**Hist2h3c1, Histone H3.2, Mus musculus**

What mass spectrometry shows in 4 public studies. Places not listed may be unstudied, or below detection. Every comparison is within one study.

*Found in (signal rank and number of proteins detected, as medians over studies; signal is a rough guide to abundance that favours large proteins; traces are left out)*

• muscle | rank 260 of 3500 (1 study)
• kidney (Mus musculus with Mouse kidney parvovirus) | rank 210 of 2100 (1 study)
• lineage-negative bone marrow cells | rank 790 of 4000 (1 study)
• lens fiber cells | rank 740 of 2300 (1 study)